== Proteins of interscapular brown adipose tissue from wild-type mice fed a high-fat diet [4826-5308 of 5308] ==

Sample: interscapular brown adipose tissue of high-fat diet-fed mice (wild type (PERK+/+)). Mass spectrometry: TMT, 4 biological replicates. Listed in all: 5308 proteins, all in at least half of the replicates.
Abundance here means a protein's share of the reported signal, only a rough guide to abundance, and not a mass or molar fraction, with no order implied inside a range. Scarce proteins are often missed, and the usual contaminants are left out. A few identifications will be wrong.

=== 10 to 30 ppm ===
Symbol	Protein
2310061I04Rik	B8JJ66_MOUSE MCG141136, isoform CRA_a
2810408A11Rik	B1AR42_MOUSE Protein 2810408A11Rik
4931406P16Rik	Q8C5X1_MOUSE Protein 4931406P16Rik
Aatf	Protein AATF
Abca7	ATP-binding cassette sub-family A member 7
Abracl	Costars family protein ABRACL
Acap2	Arf-GAP with coiled-coil, ANK repeat and PH domain-containing protein 2
Accs	1-aminocyclopropane-1-carboxylate synthase-like protein 1
Acta1	Actin, alpha skeletal muscle
Adamtsl5	D3Z689_MOUSE ADAMTS-like 5, isoform CRA_c
Adgre1	Adhesion G protein-coupled receptor E1
Adgrl4	Adhesion G protein-coupled receptor L4
Adig	Adipogenin
Adprm	Manganese-dependent ADP-ribose/CDP-alcohol diphosphatase
Afap1l1	Actin filament-associated protein 1-like 1
Afg2a	ATPase family gene 2 protein homolog A
Alg13	UDP-N-acetylglucosamine transferase subunit ALG13
Alg14	UDP-N-acetylglucosamine transferase subunit ALG14
Angptl2	Angiopoietin-related protein 2
Ankib1	Ankyrin repeat and IBR domain-containing protein 1
Ankrd52	Serine/threonine-protein phosphatase 6 regulatory ankyrin repeat subunit C
Antkmt	Adenine nucleotide translocase lysine N-methyltransferase
Ap5b1	AP-5 complex subunit beta-1
Apoc4	Apolipoprotein C-IV
Aqp7	Aquaporin-7
Arhgap45	Rho GTPase-activating protein 45
Atg4b	Cysteine protease ATG4B
Atp1a4	Sodium/potassium-transporting ATPase subunit alpha-4
Atp5mk	ATP synthase F(0) complex subunit k, mitochondrial
Atp6v0a2	V-type proton ATPase 116 kDa subunit a 2
Atraid	All-trans retinoic acid-induced differentiation factor
Atrn	Attractin
Atxn7l2	B7ZCC3_MOUSE Protein Atxn7l2
B3glct	Beta-1,3-glucosyltransferase
Babam2	BRISC and BRCA1-A complex member 2
Bid	BH3-interacting domain death agonist
Bloc1s3	Biogenesis of lysosome-related organelles complex 1 subunit 3
Bmp2k	BMP-2-inducible protein kinase
Bod1l	Biorientation of chromosomes in cell division protein 1-like 1
Btrc	F-box/WD repeat-containing protein 1A
Bud31	Protein BUD31 homolog
Cab39l	Calcium-binding protein 39-like
Cacna1s	Voltage-dependent L-type calcium channel subunit alpha-1S
Calcoco1	Calcium-binding and coiled-coil domain-containing protein 1
Cand2	Cullin-associated NEDD8-dissociated protein 2
Cap2	Adenylyl cyclase-associated protein 2
Cd274	Programmed cell death 1 ligand 1
Cd2bp2	CD2 antigen cytoplasmic tail-binding protein 2
Cdc37l1	Hsp90 co-chaperone Cdc37-like 1
Cdip1	Cell death-inducing p53-target protein 1
Ceacam1	Cell adhesion molecule CEACAM1
Cebpb	CCAAT/enhancer-binding protein beta
Cep250	Centrosome-associated protein CEP250
Cfd	Complement factor D
Chchd6	MICOS complex subunit Mic25
Chd2	Chromodomain-helicase-DNA-binding protein 2
Chl1	Neural cell adhesion molecule L1-like protein
Chuk	Inhibitor of nuclear factor kappa-B kinase subunit alpha
Cidec	Lipid transferase CIDEC
Ckmt1	Creatine kinase U-type, mitochondrial
Cnnm3	Metal transporter CNNM3
Commd2	COMM domain-containing protein 2
Coq8b	Atypical kinase COQ8B, mitochondrial
Coro6	Coronin-6
Cox18	Cytochrome c oxidase assembly protein COX18, mitochondrial
Cox6b2	Cytochrome c oxidase subunit 6B2
Crls1	Cardiolipin synthase (CMP-forming)
Cstf1	Cleavage stimulation factor subunit 1
Cstf2t	Cleavage stimulation factor subunit 2 tau variant
Ctc1	CST complex subunit CTC1
Cttnbp2nl	CTTNBP2 N-terminal-like protein
Cul7	Cullin-7
D2hgdh	D-2-hydroxyglutarate dehydrogenase, mitochondrial
Dagla	Diacylglycerol lipase-alpha
Dapk2	Death-associated protein kinase 2
Ddc	Aromatic-L-amino-acid decarboxylase
Ddx47	Probable ATP-dependent RNA helicase DDX47
Dennd1a	DENN domain-containing protein 1A
Dennd5b	DENN domain-containing protein 5B
Dera	Deoxyribose-phosphate aldolase
Dhrs7c	Dehydrogenase/reductase SDR family member 7C
Dhx57	Putative ATP-dependent RNA helicase DHX57
Dmac1	Distal membrane-arm assembly complex protein 1
Dnajc4	DnaJ homolog subfamily C member 4
Dnm3	Dynamin-3
Dr1	Protein Dr1
Dynlt3	Dynein light chain Tctex-type 3
Egflam	Pikachurin
Ehmt2	Histone-lysine N-methyltransferase EHMT2
Elp3	Elongator complex protein 3
Emc4	ER membrane protein complex subunit 4
Enah	Protein enabled homolog
Eno2	Gamma-enolase
Enpp3	Ectonucleotide pyrophosphatase/phosphodiesterase family member 3
Ep300	Histone acetyltransferase p300
Erg	Transcriptional regulator ERG
Exog	Nuclease EXOG, mitochondrial
Exosc5	Exosome complex component RRP46
Fam185a	Protein FAM185A
Fam20b	Glycosaminoglycan xylosylkinase
Fam32a	Protein FAM32A
Fat1	F2Z4A3_MOUSE Protein Fat1
Fbln1	Fibulin-1
Fbxo21	F-box only protein 21
Fbxo3	F-box only protein 3
Fbxo38	F-box only protein 38
Fkbp10	Peptidyl-prolyl cis-trans isomerase FKBP10
Fmod	Fibromodulin
Frmd8	FERM domain-containing protein 8
Fto	Alpha-ketoglutarate-dependent dioxygenase FTO
Fundc2	FUN14 domain-containing protein 2
Fxn	Frataxin, mitochondrial
Galns	N-acetylgalactosamine-6-sulfatase
Gatad2b	Transcriptional repressor p66-beta
Gcat	2-amino-3-ketobutyrate coenzyme A ligase, mitochondrial
Gemin5	Gem-associated protein 5
Ggact	Gamma-glutamylaminecyclotransferase
Gimap1	GTPase IMAP family member 1
Glmp	Glycosylated lysosomal membrane protein
Gm11568	A2A4M2_MOUSE Protein Gm11568
Gng2	Guanine nucleotide-binding protein G(I)/G(S)/G(O) subunit gamma-2
Gnptg	N-acetylglucosamine-1-phosphotransferase subunit gamma
Gpr108	Protein GPR108
Gtf2f2	General transcription factor IIF subunit 2
Gypc	Glycophorin-C
H2ax	Histone H2AX
Heatr1	G3X9B1_MOUSE HEAT repeat containing 1
Hmg20a	High mobility group protein 20A
Hpcal4	Hippocalcin-like protein 4
Hypk	Huntingtin-interacting protein K
Ifi30	Gamma-interferon-inducible lysosomal thiol reductase
Ifnar2	Interferon alpha/beta receptor 2
Igkv5-48	Immunoglobulin kappa variable 5-48
Ilkap	Integrin-linked kinase-associated serine/threonine phosphatase 2C
Inip	SOSS complex subunit C
Inpp5b	Type II inositol 1,4,5-trisphosphate 5-phosphatase
Ints12	Integrator complex subunit 12
Ints7	Integrator complex subunit 7
Ipo13	Importin-13
Isyna1	Inositol-3-phosphate synthase 1
Itfg1	T-cell immunomodulatory protein
Jam2	Junctional adhesion molecule B
Kif2a	Kinesin-like protein KIF2A
Kitlg	Kit ligand
Klhl40	Kelch-like protein 40
Lbp	Lipopolysaccharide-binding protein
Ldlr	Low-density lipoprotein receptor
Lemd2	LEM domain-containing protein 2
Lrch4	Leucine-rich repeat and calponin homology domain-containing protein 4
Lrp6	Low-density lipoprotein receptor-related protein 6
Lrrc32	Transforming growth factor beta activator LRRC32
Lrrc58	Leucine-rich repeat-containing protein 58
Luc7l	Putative RNA-binding protein Luc7-like 1
Ly6e	Lymphocyte antigen 6E
Lzts2	Leucine zipper putative tumor suppressor 2
Mad1l1	Mitotic spindle assembly checkpoint protein MAD1
Magi3	Membrane-associated guanylate kinase, WW and PDZ domain-containing protein 3
Malt1	Mucosa-associated lymphoid tissue lymphoma translocation protein 1 homolog
Manbal	A2BGN7_MOUSE Protein MANBAL
Map2	Microtubule-associated protein 2
Map4k3	Mitogen-activated protein kinase kinase kinase kinase 3
Mapk8ip3	C-Jun-amino-terminal kinase-interacting protein 3
Matn2	Matrilin-2
Mbd2	Methyl-CpG-binding domain protein 2
Mettl17	Ribosome assembly protein METTL17, mitochondrial
Micos10	MICOS complex subunit Mic10
Mief1	Mitochondrial dynamics protein MID51
Mindy1	Ubiquitin carboxyl-terminal hydrolase MINDY-1
Mlf2	Myeloid leukemia factor 2
Mospd1	Motile sperm domain-containing protein 1
Mrpl18	Large ribosomal subunit protein uL18m
Mrpl52	Large ribosomal subunit protein mL52
Mrps2	Small ribosomal subunit protein uS2m
Msh6	DNA mismatch repair protein Msh6
mt-Nd3	NADH-ubiquinone oxidoreductase chain 3
Mtmr9	Myotubularin-related protein 9
Mtss2	Protein MTSS 2
Mxra8	Matrix remodeling-associated protein 8
Myh6	Myosin-6
Mylk2	Myosin light chain kinase 2, skeletal/cardiac muscle
Naa30	N-alpha-acetyltransferase 30
Naa35	N-alpha-acetyltransferase 35, NatC auxiliary subunit
Naa38	N-alpha-acetyltransferase 38, NatC auxiliary subunit
Nacc1	Nucleus accumbens-associated protein 1
Nagpa	N-acetylglucosamine-1-phosphodiester alpha-N-acetylglucosaminidase
Nat9	Alpha/beta-tubulin-N-acetyltransferase 9
Nbeal1	E9PV03_MOUSE Protein Nbeal1
Nckipsd	NCK-interacting protein with SH3 domain
Ncoa1	Nuclear receptor coactivator 1
Ncoa2	Nuclear receptor coactivator 2
Nde1	Nuclear distribution protein nudE homolog 1
Nelfe	Negative elongation factor E
Nfib	Nuclear factor 1 B-type
Nfkb2	Nuclear factor NF-kappa-B p100 subunit
Ngp	Neutrophilic granule protein
Ngrn	Neugrin
Nip7	60S ribosome subunit biogenesis protein NIP7 homolog
Nipsnap1	Protein NipSnap homolog 1
Nle1	Notchless protein homolog 1
Notch3	Neurogenic locus notch homolog protein 3
Nt5c3b	7-methylguanosine phosphate-specific 5'-nucleotidase
Nubp1	Cytosolic Fe-S cluster assembly factor NUBP1
Nudt4	Diphosphoinositol polyphosphate phosphohydrolase 2
Nup35	Nucleoporin NUP35
Nxn	Nucleoredoxin
P01723	Ig lambda-1 chain V region
P01796	Ig heavy chain V-III region A4
P2rx7	P2X purinoceptor 7
Pacs2	Phosphofurin acidic cluster sorting protein 2
Paip1	Polyadenylate-binding protein-interacting protein 1
Parg	Poly(ADP-ribose) glycohydrolase
Parp12	Protein mono-ADP-ribosyltransferase PARP12
Pbdc1	Protein PBDC1
Pcdhgc3	Q91XX1_MOUSE Protein Pcdhgb6
Pde7b	3',5'-cyclic-AMP phosphodiesterase 7B
Pex11b	Peroxisomal membrane protein 11B
Phf2	Lysine-specific demethylase PHF2
Pih1d1	PIH1 domain-containing protein 1
Pithd1	PITH domain-containing protein 1
Pitpnm2	Membrane-associated phosphatidylinositol transfer protein 2
Plau	Urokinase-type plasminogen activator
Plscr1	Phospholipid scramblase 1
Poglut3	Protein O-glucosyltransferase 3
Polr2g	DNA-directed RNA polymerase II subunit RPB7
Polrmt	DNA-directed RNA polymerase, mitochondrial
Ppfia1	B2RXQ2_MOUSE Ppfia1 protein
Ppm1m	Protein phosphatase 1M
Ppp1r3a	Protein phosphatase 1 regulatory subunit 3A
Prg4	Proteoglycan 4
Prkaa2	5'-AMP-activated protein kinase catalytic subunit alpha-2
Prkcb	Protein kinase C beta type
Prkdc	DNA-dependent protein kinase catalytic subunit
Proz	Vitamin K-dependent protein Z
Prpf39	Pre-mRNA-processing factor 39
Psip1	PC4 and SFRS1-interacting protein
Ptdss1	Phosphatidylserine synthase 1
Ptgr1	Prostaglandin reductase 1
Ptk2b	Protein-tyrosine kinase 2-beta
Pusl1	tRNA pseudouridine synthase-like 1
Pxmp2	Q5D073_MOUSE Peroxisomal membrane protein 2
Q8C3W1	Uncharacterized protein C1orf198 homolog
Q8R3Y5	Uncharacterized protein C19orf47 homolog
Q9D7E4	UPF0449 protein C19orf25 homolog
Qrich1	Transcriptional regulator QRICH1
Rab4a	Ras-related protein Rab-4A
Rad50	DNA repair protein RAD50
Ramac	RNA guanine-N7 methyltransferase activating subunit
Rap1gap2	Rap1 GTPase-activating protein 2
Rasgrp2	RAS guanyl-releasing protein 2
Rbbp5	Retinoblastoma-binding protein 5
Rbm15	RNA-binding protein 15
Rbms1	RNA-binding motif, single-stranded-interacting protein 1
Rbp1	Retinol-binding protein 1
Rbp4	Retinol-binding protein 4
Rbx1	E3 ubiquitin-protein ligase RBX1
Rcbtb2	RCC1 and BTB domain-containing protein 2
Renbp	N-acylglucosamine 2-epimerase
Retreg3	Reticulophagy regulator 3
Rfc2	Replication factor C subunit 2
Rfc4	Replication factor C subunit 4
Rhbdf2	Inactive rhomboid protein 2
Rmnd5a	E3 ubiquitin-protein ligase RMND5A
Rpp14	J3QMX0_MOUSE Ribonuclease P 14 subunit (Human)
Rpusd3	Mitochondrial mRNA pseudouridine synthase Rpusd3
Rrs1	Ribosome biogenesis regulatory protein homolog
Rtf1	RNA polymerase-associated protein RTF1 homolog
Samd4b	Protein Smaug homolog 2
Scaf4	SR-related and CTD-associated factor 4
Scamp3	Q3UXS0_MOUSE Secretory carrier-associated membrane protein 3
Scara5	Scavenger receptor class A member 5
Scoc	Short coiled-coil protein
Sec11c	Signal peptidase complex catalytic subunit SEC11C
Selenom	Selenoprotein M
Selenoo	Protein adenylyltransferase SelO, mitochondrial
Sf3a3	Splicing factor 3A subunit 3
Sh3bgr	SH3 domain-binding glutamic acid-rich protein
Sh3tc1	F6U4F1_MOUSE Protein Sh3tc1
Sharpin	Sharpin
Slc14a1	Urea transporter 1
Slc30a7	Zinc transporter 7
Smim8	Small integral membrane protein 8
Smpd1	Sphingomyelin phosphodiesterase
Smtn	Smoothelin
Smtnl2	Smoothelin-like protein 2
Snrpd1	Small nuclear ribonucleoprotein Sm D1
Snx5	Sorting nexin-5
Snx8	Sorting nexin-8
Spink1	Serine protease inhibitor Kazal-type 1
Srsf7	Serine/arginine-rich splicing factor 7
Srsf9	Serine/arginine-rich splicing factor 9
Stard7	StAR-related lipid transfer protein 7, mitochondrial
Stbd1	Starch-binding domain-containing protein 1
Steep1	STING ER exit protein
Stk17b	Serine/threonine-protein kinase 17B
Stx17	Syntaxin-17
Surf6	Surfeit locus protein 6
Svip	Small VCP/p97-interacting protein
Syf2	Pre-mRNA-splicing factor SYF2
Synpo	Synaptopodin
Synpo2l	Synaptopodin 2-like protein
Taf4a	E9QAP7_MOUSE Protein Taf4a
Tbc1d22a	TBC1 domain family member 22A
Tbl1x	F-box-like/WD repeat-containing protein TBL1X
Tdrp	Testis development-related protein
Telo2	Telomere length regulation protein TEL2 homolog
Tep1	Telomerase protein component 1
Thy1	Thy-1 membrane glycoprotein
Timm17a	Mitochondrial import inner membrane translocase subunit Tim17-A
Timm17b	Mitochondrial import inner membrane translocase subunit Tim17-B
Timp2	Metalloproteinase inhibitor 2
Tle3	Transducin-like enhancer protein 3
Tm2d2	TM2 domain-containing protein 2
Tmcc1	Transmembrane and coiled-coil domains protein 1
Tmem128	Transmembrane protein 128
Tmem147	BOS complex subunit TMEM147
Tmem208	Transmembrane protein 208
Tmem259	Membralin
Tmem30a	Cell cycle control protein 50A
Tmem63b	Mechanosensitive cation channel TMEM63B
Tmod4	Tropomodulin-4
Tmub1	Transmembrane and ubiquitin-like domain-containing protein 1
Tnc	Tenascin
Tpd52l2	Tumor protein D54
Tprkb	EKC/KEOPS complex subunit Tprkb
Tra2b	Transformer-2 protein homolog beta
Trdn	Triadin
Trim72	Tripartite motif-containing protein 72
Tsc1	Hamartin
Tspan14	Tetraspanin-14
Tuba3a	Tubulin alpha-3 chain
Tubal3	Tubulin alpha chain-like 3
Tubgcp3	Gamma-tubulin complex component 3
Tut7	Terminal uridylyltransferase 7
Ube2g1	Ubiquitin-conjugating enzyme E2 G1
Ube2m	NEDD8-conjugating enzyme Ubc12
Ubl5	Ubiquitin-like protein 5
Ugt1a7	UDP-glucuronosyltransferase 1A7
Urgcp	Up-regulator of cell proliferation
Usp8	Ubiquitin carboxyl-terminal hydrolase 8
Vamp5	Vesicle-associated membrane protein 5
Washc1	WASH complex subunit 1
Wdr13	WD repeat-containing protein 13
Wdr24	GATOR2 complex protein WDR24
Wdr5	WD repeat-containing protein 5
Wdr59	GATOR2 complex protein WDR59
Wiz	Protein Wiz
Wls	Protein wntless homolog
Wwtr1	WW domain-containing transcription regulator protein 1
Xirp1	Xin actin-binding repeat-containing protein 1
Xrcc5	X-ray repair cross-complementing protein 5
Xrcc6bp1	G3UW46_MOUSE Mitochondrial inner membrane protease ATP23 homolog
Xylb	Xylulose kinase
Yap1	Transcriptional coactivator YAP1
Ybx2	Y-box-binding protein 2
Ythdc2	3'-5' RNA helicase YTHDC2
Zdhhc5	Palmitoyltransferase ZDHHC5
Zfyve1	Zinc finger FYVE domain-containing protein 1
Zranb2	Zinc finger Ran-binding domain-containing protein 2
Zswim8	Zinc finger SWIM domain-containing protein 8

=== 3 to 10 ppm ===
Gene name	Name
Aamdc	Mth938 domain-containing protein
Acot4	Peroxisomal succinyl-coenzyme A thioesterase
Acp5	Tartrate-resistant acid phosphatase type 5
Aimp2	Aminoacyl tRNA synthase complex-interacting multifunctional protein 2
Arhgef15	Rho guanine nucleotide exchange factor 15
Atp9b	Probable phospholipid-transporting ATPase IIB
B4galt1	Beta-1,4-galactosyltransferase 1
Bdh1	D-beta-hydroxybutyrate dehydrogenase, mitochondrial
Cactin	Splicing factor Cactin
Capn15	Calpain-15
Card19	Caspase recruitment domain-containing protein 19
Casq2	Calsequestrin-2
Castor1	Cytosolic arginine sensor for mTORC1 subunit 1
Cavin4	Caveolae-associated protein 4
Cc2d1a	Coiled-coil and C2 domain-containing protein 1A
Ccdc97	Coiled-coil domain-containing protein 97
Ccpg1	Cell cycle progression protein 1
Cd248	Endosialin
Ces2e	Pyrethroid hydrolase Ces2e
Clptm1l	Lipid scramblase CLPTM1L
Cnot8	CCR4-NOT transcription complex subunit 8
Cox14	Cytochrome c oxidase assembly protein COX14
Dbh	Dopamine beta-hydroxylase
Dennd3	DENN domain-containing protein 3
Derl1	Derlin-1
Dhrs9	Dehydrogenase/reductase SDR family member 9
Dock2	Dedicator of cytokinesis protein 2
Dock5	Dedicator of cytokinesis protein 5
Dtx2	Probable E3 ubiquitin-protein ligase DTX2
Ercc2	General transcription and DNA repair factor IIH helicase subunit XPD
Gas2l1	GAS2-like protein 1
Gldn	Gliomedin
Glmn	Glomulin
Gnpnat1	Glucosamine 6-phosphate N-acetyltransferase
Golga1	Golgin subfamily A member 1
Gpr180	Integral membrane protein GPR180
Gyk	B1ASZ3_MOUSE Glycerol kinase
Hat1	Histone acetyltransferase type B catalytic subunit
Hhatl	Protein-cysteine N-palmitoyltransferase HHAT-like protein
Inpp4a	Inositol polyphosphate-4-phosphatase type I A
Ipo8	Importin-8
Itgam	Integrin alpha-M
Jpt1	Jupiter microtubule associated homolog 1
Lamtor5	Ragulator complex protein LAMTOR5
Mad2l1bp	MAD2L1-binding protein
Mcrip2	MAPK regulated corepressor interacting protein 2
Mettl15	12S rRNA N(4)-cytidine methyltransferase METTL15
Mettl16	RNA N(6)-adenosine-methyltransferase METTL16
Minpp1	Multiple inositol polyphosphate phosphatase 1
Mlxipl	Carbohydrate-responsive element-binding protein
Mon1a	Vacuolar fusion protein MON1 homolog A
Mpv17	Mitochondrial inner membrane protein Mpv17
Mrm1	rRNA methyltransferase 1, mitochondrial
Mrm2	rRNA methyltransferase 2, mitochondrial
Mybph	Myosin-binding protein H
Myh7	Myosin-7
Myl2	Myosin regulatory light chain 2, ventricular/cardiac muscle isoform
Myl3	Myosin light chain 3
Myo1f	Unconventional myosin-If
Myo5b	Unconventional myosin-Vb
Nav1	Neuron navigator 1
Nbeal2	Neurobeachin-like protein 2
Ndn	Necdin
Ndufa1	NADH dehydrogenase [ubiquinone] 1 alpha subcomplex subunit 1
Negr1	Neuronal growth regulator 1
Nudt8	Mitochondrial coenzyme A diphosphatase NUDT8
Pbrm1	Protein polybromo-1
Phkg1	Phosphorylase b kinase gamma catalytic chain, skeletal muscle/heart isoform
Pip5k1a	Phosphatidylinositol 4-phosphate 5-kinase type-1 alpha
Ppp1r13l	RelA-associated inhibitor
Ppp1r14b	Protein phosphatase 1 regulatory subunit 14B
Ppp6r2	Serine/threonine-protein phosphatase 6 regulatory subunit 2
Q8WUR0	Protein C19orf12 homolog
Rabgap1l	Rab GTPase-activating protein 1-like
Rabl3	Rab-like protein 3
Rbm42	RNA-binding protein 42
Retn	Resistin
Rnf181	E3 ubiquitin-protein ligase RNF181
Rsrp1	Arginine/serine-rich protein 1
Rtn2	Reticulon-2
Rtn3	Reticulon-3
Rxra	Retinoic acid receptor RXR-alpha
Sbspon	Somatomedin-B and thrombospondin type-1 domain-containing protein
Sde2	Splicing regulator SDE2
Serinc3	Serine incorporator 3
Setd2	Histone-lysine N-methyltransferase SETD2
Slc25a36	Solute carrier family 25 member 36
Slc33a1	Acetyl-coenzyme A transporter 1
Slc37a2	Glucose-6-phosphate exchanger SLC37A2
Slc39a13	Zinc transporter ZIP13
Slc44a3	Choline transporter-like protein 3
Smpx	Small muscular protein
Speg	Striated muscle-specific serine/threonine-protein kinase
Spp2	Secreted phosphoprotein 24
Srpk2	SRSF protein kinase 2
Svs3b	Q8BZH8_MOUSE Protein Svs3b
Syp	Synaptophysin
Tcap	Telethonin
Tcirg1	Q9JHF5_MOUSE A3 subunit of vacuolar-adenosine triphosphatase
Thbs4	Thrombospondin-4
Thoc6	THO complex subunit 6 homolog
Tm9sf1	Transmembrane 9 superfamily member 1
Tmem245	Transmembrane protein 245
Trmt61a	tRNA (adenine(58)-N(1))-methyltransferase catalytic subunit TRMT61A
Trpm7	Transient receptor potential cation channel subfamily M member 7
Trub2	Pseudouridylate synthase TRUB2, mitochondrial
Tspan31	Tetraspanin-31
Ube2q1	Ubiquitin-conjugating enzyme E2 Q1
Ubr5	E3 ubiquitin-protein ligase UBR5
Ulk1	Serine/threonine-protein kinase ULK1
Unc45b	Protein unc-45 homolog B
Uqcr11	Cytochrome b-c1 complex subunit 10
Vma21	Vacuolar ATPase assembly integral membrane protein Vma21
Wdr33	pre-mRNA 3' end processing protein WDR33
Zbtb1	Zinc finger and BTB domain-containing protein 1
Zc3h13	Zinc finger CCCH domain-containing protein 13
Zfyve26	Zinc finger FYVE domain-containing protein 26
Znf512b	B7ZCR6_MOUSE Protein Znf512b
Znf598	E3 ubiquitin-protein ligase ZNF598

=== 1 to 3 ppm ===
Gene	Name
Cmya5	E9QLJ0_MOUSE Cardiomyopathy-associated protein 5
Gm10229	O08631_MOUSE Glycine tyrosine-rich hair keratin protein
Hspb2	Heat shock protein beta-2
Hspb7	Heat shock protein beta-7
Stac3	SH3 and cysteine-rich domain-containing protein 3